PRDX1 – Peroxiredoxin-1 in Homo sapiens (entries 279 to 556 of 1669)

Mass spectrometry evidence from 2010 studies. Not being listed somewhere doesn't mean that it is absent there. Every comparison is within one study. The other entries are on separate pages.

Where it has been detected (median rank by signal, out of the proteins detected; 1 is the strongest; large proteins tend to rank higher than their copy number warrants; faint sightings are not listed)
• A549 cells (Homo sapiens with Simian adenovirus Y25 with Severe acute respiratory syndrome coronavirus 2); rank 50 of 6400 (1 study)
• KGN cells; rank 40 of 4100 (3 studies, 39 to 43)
• pancreatic cancer cells; rank 50 of 6300 (3 studies, 23 to 210)
• BT-549 cells; rank 48 of 5900 (4 studies, 24 to 90)
• HAP1 cells; rank 53 of 7000 (11 studies, middle half 27 to 100)
• HMy2.C1R cells; rank 56 of 7700 (1 study)
• air-liquid interface bronchial epithelial cultures (Homo sapiens with Rhinovirus C); rank 28 of 1900 (1 study)
• glioblastoma; rank 38 of 3400 (8 studies, middle half 35 to 50)
• ReN-derived astrocytes; rank 31 of 2300 (1 study)
• dentate gyrus; rank 45 of 4900 (1 study)
• H1688 cells; rank 30 of 2200 (1 study)
• monocyte-derived macrophages; rank 38 of 3400 (11 studies, middle half 22 to 90)
• MKN45 cells; rank 32 of 2400 (1 study)
• colorectal adenoma; rank 47 of 5200 (2 studies, 21 to 73)
• HFE145 cells; rank 32 of 2400 (1 study)
• MNT-1 cells; rank 50 of 5800 (2 studies, 37 to 63)
• dermal microvascular endothelial cells; rank 54 of 6700 (2 studies, 13 to 95)
• umbilical vein endothelial cells; rank 42 of 4100 (6 studies, 18 to 65)
• aortic endothelial cells; rank 52 of 6100 (2 studies, 47 to 57)
• cultured cancer cells; rank 61 of 8300 (1 study)
• H1792 cells; rank 36 of 2900 (1 study)
• pericytes (Homo sapiens with Severe acute respiratory syndrome coronavirus 2); rank 54 of 6500 (1 study)
• naive pluripotent stem cells; rank 44 of 4300 (1 study)
• OVCAR-3 cells; rank 58 of 7300 (3 studies, 17 to 92)
• granulosa cells; rank 43 of 4000 (4 studies, 31 to 180)
• Caki-1 cells; rank 32 of 2200 (3 studies, 14 to 43)
• bone marrow plasma cells; rank 48 of 4900 (2 studies, 38 to 58)
• CFPAC-1 cells; rank 32 of 2200 (2 studies, 27 to 37)
• PL-21 cells; rank 52 of 5700 (1 study)
• naive B cells; rank 40 of 3300 (2 studies, 39 to 40)
• high-grade glioma; rank 40 of 3500 (2 studies, 34 to 47)
• A549 cells (Homo sapiens with Severe acute respiratory syndrome coronavirus 2); rank 44 of 4100 (4 studies, 24 to 66)
• kidney cortex; rank 39 of 3100 (3 studies, 35 to 99)
• hippocampus; rank 45 of 4100 (4 studies, 22 to 690)
• WPMY-1 cells; rank 39 of 3100 (1 study)
• trophoblast stem cells; rank 51 of 5200 (2 studies, 14 to 88)
• SK-N-BE(2) cells (Homo sapiens with Human alphaherpesvirus 3); rank 53 of 5600 (1 study)
• skin tumor; rank 42 of 3500 (2 studies, 27 to 57)
• HPAF-II cells; rank 37 of 2700 (3 studies, 25 to 55)
• iPSC-derived cardiac cells; rank 59 of 6800 (1 study)
• glioblastoma tumor; rank 40 of 3100 (1 study)
• HFF-1 cells (Homo sapiens with Human betaherpesvirus 5); rank 51 of 5100 (1 study)
• Huh7 cells (Homo sapiens with Severe acute respiratory syndrome coronavirus 2); rank 55 of 5900 (2 studies, 51 to 59)
• dermal lymphatic endothelial cells; rank 49 of 4600 (1 study)
• MKN cells; rank 34 of 2200 (1 study)
• ML-2 cells; rank 55 of 5800 (1 study)
• neural progenitor cells; rank 55 of 5700 (5 studies, 16 to 100)
• Huh7 cells (Homo sapiens with Dengue virus); rank 31 of 1800 (1 study)
• ocular surface; rank 29 of 1600 (1 study)
• brainstem; rank 46 of 4000 (1 study)
• IMR-90 cells; rank 67 of 8500 (1 study)
• gastric cancer cell lines; rank 63 of 7500 (1 study)
• Mast97 cells; rank 68 of 8700 (1 study)
• CD4+ CAR-T cells; rank 52 of 5100 (1 study)
• trophectoderm stem cells; rank 40 of 3000 (1 study)
• mature monocyte-derived dendritic cells; rank 45 of 3800 (1 study)
• 22Rv1 cells; rank 52 of 5100 (9 studies, middle half 47 to 60)
• dermal fibroblasts; rank 52 of 5000 (9 studies, middle half 46 to 62)
• T cells; rank 45 of 3700 (7 studies, 20 to 160)
• pancreatic ductal adenocarcinoma cells; rank 28 of 1400 (1 study)
• epidermis of skin equivalent; rank 45 of 3700 (1 study)
• TT cells; rank 67 of 8100 (1 study)
• iPSC-derived astrocytes (Homo sapiens with JC polyomavirus); rank 65 of 7600 (1 study)
• KCNR cells; rank 70 of 8700 (1 study)
• foreskin fibroblasts; rank 41 of 3000 (3 studies, 41 to 330)
• RMG-1 cells; rank 38 of 2500 (1 study)
• HPB-ALL cells; rank 43 of 3200 (1 study)
• WM239A cells; rank 64 of 7200 (1 study)
• kidney organoids; rank 47 of 3800 (2 studies, 38 to 56)
• BEAS-2B cells; rank 38 of 2500 (3 studies, 33 to 51)
• pancreatic duct-like organoids; rank 54 of 5200 (2 studies, 44 to 65)
• cerebral cortex; rank 52 of 4600 (6 studies, 9 to 100)
• keratinocytes; rank 48 of 4100 (6 studies, 41 to 70)
• esophageal epithelium; rank 38 of 2500 (1 study)
• 451Lu cells; rank 48 of 4000 (1 study)
• SNU-423 cells; rank 62 of 6600 (1 study)
• U-937 cells; rank 52 of 4600 (6 studies, 23 to 140)
• colorectal cancer organoids; rank 52 of 4600 (4 studies, 11 to 160)
• Huh7 xenograft tumor (Homo sapiens with Mus musculus); rank 51 of 4400 (1 study)
• OCI-AML5 cells; rank 59 of 5900 (1 study)
• mesenchymal stem cells; rank 54 of 4800 (4 studies, 30 to 190)
• OCI-AML2 cells; rank 56 of 5200 (2 studies, 24 to 88)
• cartilage chondrocytes; rank 43 of 3100 (1 study)
• K029A cells; rank 63 of 6600 (1 study)
• T47D cells; rank 51 of 4300 (8 studies, middle half 44 to 74)
• activated CD4+ T cells; rank 46 of 3400 (1 study)
• lung tumor; rank 54 of 4700 (5 studies, 13 to 240)
• EGI-1 cells; rank 60 of 5800 (1 study)
• colon goblet cells; rank 65 of 6800 (1 study)
• U-87 MG cells; rank 57 of 5200 (4 studies, 36 to 390)
• MO3.13 cells; rank 34 of 1800 (4 studies, 11 to 51)
• GAMG cells; rank 66 of 7000 (2 studies, 25 to 110)
• THP-1 cells (Homo sapiens with Mycobacterium marinum); rank 44 of 3100 (1 study)
• motor cortex; rank 44 of 3000 (1 study)
• HSB-2 cells; rank 46 of 3300 (1 study)
• MM.1S cells; rank 60 of 5600 (8 studies, middle half 28 to 120)
• neuroblastoma cells; rank 42 of 2700 (2 studies, 34 to 49)
• SH-SY5Y cells; rank 68 of 7100 (16 studies, middle half 41 to 130)
• MRC-5 cells (Homo sapiens with Simian adenovirus Y25 with Severe acute respiratory syndrome coronavirus 2); rank 62 of 5900 (1 study)
• pericytes (Homo sapiens with Human immunodeficiency virus 1 with Severe acute respiratory syndrome coronavirus 2); rank 65 of 6500 (1 study)
• adrenal gland; rank 64 of 6300 (3 studies, 43 to 280)
• HaCaT cells; rank 39 of 2300 (10 studies, middle half 29 to 46)
• gastric tumor stroma; rank 32 of 1500 (1 study)
• monocyte-derived mature dendritic cells; rank 51 of 3900 (1 study)
• PLB-985 cells; rank 63 of 5900 (1 study)
• liver microtissues; rank 30 of 1300 (1 study)
• white matter; rank 37 of 2000 (6 studies, 28 to 180)
• mesangial cells; rank 69 of 6800 (1 study)
• monocyte-derived mature dendritic cells (Homo sapiens with Human alphaherpesvirus 2); rank 52 of 3900 (1 study)
• MDA-MB-231 cells; rank 54 of 4200 (39 studies, middle half 36 to 99)
• mature monocyte-derived dendritic cells (Homo sapiens with human herpesvirus 2); rank 52 of 3800 (1 study)
• aortic smooth muscle cells; rank 61 of 5300 (1 study)
• oral squamous cell carcinoma; rank 57 of 4600 (1 study)
• induced regulatory T cells; rank 50 of 3500 (1 study)
• stem cell-derived islets; rank 58 of 4700 (1 study)
• monocyte-derived mature dendritic cells (Homo sapiens with Human alphaherpesvirus 1); rank 53 of 3900 (1 study)
• Hs68 cells; rank 29 of 1200 (1 study)
• HPAC cells; rank 42 of 2400 (3 studies, 23 to 61)
• liver sinusoidal endothelial cells; rank 71 of 6800 (1 study)
• LN-18 cells; rank 41 of 2300 (1 study)
• double-positive cells; rank 66 of 5800 (1 study)
• myoblasts; rank 45 of 2700 (2 studies, 38 to 52)
• tumor interstitial fluid; rank 32 of 1400 (2 studies, 21 to 44)
• skin fibroblasts; rank 55 of 3900 (10 studies, middle half 40 to 110)
• liver; rank 60 of 4700 (21 studies, middle half 47 to 87)
• embryonic stem cells; rank 74 of 7100 (6 studies, 9 to 97)
• triple-negative breast cancer cells; rank 42 of 2300 (1 study)
• bronchial epithelial cells (Homo sapiens with Severe acute respiratory syndrome-related coronavirus); rank 65 of 5400 (1 study)
• HEK293T cells (Homo sapiens with Severe acute respiratory syndrome coronavirus 2); rank 64 of 5200 (1 study)
• HMC3 cells; rank 80 of 8200 (1 study)
• bronchial epithelial cells (Homo sapiens with Severe acute respiratory syndrome coronavirus 2); rank 65 of 5400 (1 study)
• lentoid bodies; rank 83 of 8700 (1 study)
• CD34+ bone marrow cells; rank 57 of 4100 (1 study)
• C-33 A cells; rank 33 of 1400 (1 study)
• frontal cortex; rank 53 of 3500 (6 studies, 46 to 290)
• kidney tubular epithelial cells; rank 86 of 9200 (1 study)
• SCaBER cells; rank 66 of 5400 (1 study)
• OVCAR-8 cells; rank 70 of 6000 (3 studies, 33 to 120)
• CD4+CCR6+ T cells; rank 64 of 5000 (1 study)
• coronary artery smooth muscle cells; rank 54 of 3600 (2 studies, 40 to 69)
• tear fluid and conjunctival cells; rank 30 of 1100 (1 study)
• fibroblasts (Homo sapiens with human cytomegalovirus); rank 74 of 6600 (1 study)
• HCC827 cells; rank 62 of 4500 (2 studies, 51 to 72)
• cardiac microtissue; rank 53 of 3300 (1 study)
• iPSC-derived midbrain progenitor cells; rank 76 of 6700 (1 study)
• PEO1 cells; rank 74 of 6300 (1 study)
• MEL202 R625G-DEG cells; rank 83 of 7900 (1 study)
• brain; rank 58 of 3800 (7 studies, 10 to 180)
• THP-1 macrophages; rank 53 of 3200 (11 studies, middle half 48 to 76)
• RKO cells; rank 68 of 5200 (9 studies, middle half 22 to 78)
• nasal secretions; rank 35 of 1400 (1 study)
• podocytes; rank 48 of 2700 (2 studies, 35 to 62)
• peripheral blood leukocytes; rank 60 of 4100 (1 study)
• myoblasts (Homo sapiens with Zika virus); rank 54 of 3300 (1 study)
• SNU-C5 cells (Homo sapiens with Escherichia coli); rank 90 of 9100 (1 study)
• mature monocyte-derived dendritic cells (Homo sapiens with human herpesvirus 1); rank 58 of 3800 (1 study)
• intestinal epithelial cell monolayers; rank 70 of 5500 (1 study)
• RERF-LC-KJ cells; rank 54 of 3300 (1 study)
• RPMI-8226 cells; rank 66 of 4900 (3 studies, 19 to 150)
• SeAx cells; rank 56 of 3500 (1 study)
• kidney tubules; rank 67 of 5000 (1 study)
• HL-60 cells; rank 64 of 4600 (6 studies, 31 to 140)
• temporal lobe; rank 59 of 3800 (1 study)
• HPNE cells; rank 50 of 2600 (2 studies, 40 to 59)
• pericytes; rank 78 of 6500 (1 study)
• enteroids; rank 77 of 6300 (1 study)
• regulatory T cells; rank 54 of 3100 (1 study)
• SK-N-SH cells (Homo sapiens with West Nile virus); rank 55 of 3200 (1 study)
• hepatocyte spheroids; rank 55 of 3200 (3 studies, 49 to 71)
• coronary artery endothelial cells; rank 54 of 3100 (3 studies, 41 to 160)
• terminal ileum; rank 38 of 1500 (1 study)
• SW480 and SW620 cells; rank 59 of 3700 (1 study)
• myotubes; rank 49 of 2500 (3 studies, 33 to 82)
• T24 cells; rank 64 of 4400 (4 studies, 19 to 160)
• maternal-fetal contact region; rank 34 of 1200 (1 study)
• organotypic epidermis; rank 80 of 6700 (1 study)
• H226 cells; rank 55 of 3100 (1 study)
• THP-1 cells (Homo sapiens with Semliki Forest virus); rank 69 of 4900 (1 study)
• PL45 cells; rank 49 of 2500 (1 study)
• SNU-C5 cells; rank 88 of 8000 (1 study)
• kidney; rank 52 of 2700 (10 studies, middle half 40 to 63)
• CHLA-266 cells; rank 52 of 2700 (1 study)
• iPSC-derived podocytes; rank 58 of 3400 (1 study)
• HepAD38 cells; rank 66 of 4400 (1 study)
• NCI-H1650 cells; rank 58 of 3300 (1 study)
• cortical plate; rank 51 of 2600 (1 study)
• JeKo-1 cells; rank 75 of 5500 (1 study)
• testicular peritubular cells; rank 51 of 2600 (2 studies, 48 to 54)
• CD8+ CAR-T cells; rank 81 of 6400 (1 study)
• renal proximal tubular epithelial cells (Homo sapiens with BK polyomavirus); rank 88 of 7500 (1 study)
• stem cell-derived cardiomyocyte aggregates; rank 64 of 4000 (1 study)
• kidney tubulointerstitium; rank 84 of 6800 (1 study)
• LUHMES cells; rank 70 of 4700 (2 studies, 20 to 120)
• bronchial epithelial cells; rank 62 of 3700 (3 studies, 62 to 64)
• colon organoids; rank 59 of 3300 (3 studies, 42 to 68)
• breast tumor; rank 58 of 3200 (9 studies, middle half 44 to 85)
• OCI-Ly1 cells; rank 91 of 7900 (1 study)
• renal proximal tubular epithelial cells; rank 89 of 7500 (1 study)
• SK-N-SH cells; rank 59 of 3300 (1 study)
• A549-hACE2 cells; rank 84 of 6700 (1 study)
• SK-N-SH cells (Homo sapiens with Japanese encephalitis virus); rank 58 of 3200 (1 study)
• QH cells; rank 61 of 3500 (1 study)
• NCI-H1568 cells; rank 87 of 7200 (1 study)
• pheochromocytoma cells; rank 62 of 3600 (1 study)
• UPMD2 cells; rank 58 of 3200 (1 study)
• HFFF-TERT fibroblasts (Homo sapiens with Human betaherpesvirus 5); rank 86 of 7000 (2 studies, 56 to 120)
• menstrual blood-derived mesenchymal stem cells; rank 37 of 1300 (1 study)
• cerebral organoids; rank 76 of 5400 (9 studies, middle half 42 to 88)
• hepatic stellate cells; rank 83 of 6400 (1 study)
• Ishikawa cells; rank 76 of 5400 (2 studies, 37 to 120)
• 2-cell embryo; rank 81 of 6100 (1 study)
• ABC-1 cells; rank 60 of 3300 (1 study)
• THP-1 cells; rank 68 of 4200 (18 studies, middle half 48 to 86)
• neurons; rank 79 of 5800 (1 study)
• cardiac fibroblasts; rank 59 of 3200 (2 studies, 56 to 62)
• endometrial organoids; rank 34 of 1100 (1 study)
• tear fluid; rank 48 of 2100 (8 studies, middle half 30 to 54)
• bone marrow mesenchymal progenitor cells; rank 62 of 3500 (1 study)
• iPSC-derived neural stem cells; rank 41 of 1500 (1 study)
• ileum; rank 63 of 3500 (1 study)
• LS1034 cells; rank 94 of 7900 (1 study)
• B cells; rank 57 of 2900 (3 studies, 41 to 140)
• HaCaT cells (Homo sapiens with Human alphaherpesvirus 1); rank 81 of 5800 (1 study)
• endometrial stromal cells; rank 38 of 1300 (1 study)
• germinal vesicle oocytes; rank 83 of 6000 (1 study)
• fibroblasts; rank 81 of 5700 (6 studies, 15 to 140)
• ascending colon; rank 51 of 2300 (1 study)
• HCCLM3 cells; rank 82 of 5800 (1 study)
• SQ20B cells; rank 61 of 3200 (1 study)
• esophagus; rank 56 of 2800 (6 studies, 38 to 120)
• WI-38 cells; rank 54 of 2500 (1 study)
• tonsil; rank 64 of 3600 (2 studies, 40 to 89)
• MDA-MB-468 cells; rank 75 of 4800 (4 studies, 27 to 200)
• DKFZ-BT66 cells; rank 82 of 5700 (1 study)
• endothelial colony forming cells; rank 99 of 8300 (1 study)
• fibroblasts (Homo sapiens with Murine respirovirus); rank 93 of 7300 (1 study)
• thyroid; rank 48 of 1900 (3 studies, 34 to 51)
• H1975 cells; rank 60 of 3000 (1 study)
• retina; rank 70 of 4100 (2 studies, 47 to 93)
• MRC-5 cells; rank 65 of 3500 (3 studies, 61 to 70)
• OV231 cells; rank 93 of 7200 (1 study)
• colorectal tumor; rank 70 of 4000 (5 studies, 40 to 120)
• 92-1 cells; rank 60 of 2900 (1 study)
• choroid plexus organoids; rank 88 of 6300 (1 study)
• lung; rank 60 of 2900 (10 studies, middle half 43 to 89)
• thoracic aorta; rank 92 of 6800 (1 study)
• ALL-SIL cells; rank 64 of 3300 (1 study)
• 786-O cells; rank 45 of 1600 (3 studies, 30 to 81)
• A375R cells; rank 84 of 5600 (1 study)
• MelJuSo cells; rank 80 of 5000 (2 studies, 30 to 130)
• skeletal muscle organoids; rank 34 of 920 (1 study)
• H292 cells; rank 46 of 1700 (1 study)
• skull; rank 73 of 4200 (2 studies, 57 to 89)
• SUM159PT cells; rank 84 of 5600 (6 studies, 25 to 190)
• cytotrophoblast progenitor cells; rank 61 of 2900 (1 study)
• CD3+ T cells; rank 63 of 3100 (1 study)
• brain parenchyma; rank 27 of 570 (1 study)
• AC16 cells (Homo sapiens with Severe acute respiratory syndrome coronavirus 2); rank 75 of 4400 (1 study)
• bone marrow mesenchymal stromal cells; rank 79 of 4800 (2 studies, 57 to 100)
• middle temporal gyrus; rank 65 of 3200 (1 study)
• pleura; rank 85 of 5500 (1 study)
• left atrium; rank 83 of 5300 (1 study)
• intestinal organoid monolayers (Homo sapiens with microbial community); rank 91 of 6300 (1 study)
• Hs 578T cells; rank 86 of 5600 (2 studies, 44 to 130)
• KM12 cells; rank 85 of 5500 (2 studies, 59 to 110)
• A549-hACE2 cells (Homo sapiens with Severe acute respiratory syndrome coronavirus 2); rank 94 of 6700 (1 study)
• epiretinal membrane; rank 39 of 1200 (1 study)
• placenta; rank 46 of 1600 (3 studies, 44 to 56)
• pancreatic tumor epithelium; rank 65 of 3200 (1 study)
• glomeruli; rank 37 of 1000 (4 studies, 31 to 210)
• Caco-2 cells (Homo sapiens with Severe acute respiratory syndrome coronavirus 2); rank 84 of 5200 (3 studies, 72 to 90)
• SiHa cells; rank 44 of 1400 (1 study)
• cerebral arteries; rank 24 of 430 (1 study)
• iPSC-derived neural stem cells (Homo sapiens with Dengue virus); rank 45 of 1500 (1 study)
• low-grade serous ovarian cancer cells; rank 68 of 3400 (1 study)
• prostate; rank 59 of 2500 (5 studies, 33 to 140)
• neural stem cells; rank 110 of 8400 (2 studies, 49 to 170)
• brown adipocytes; rank 65 of 3100 (1 study)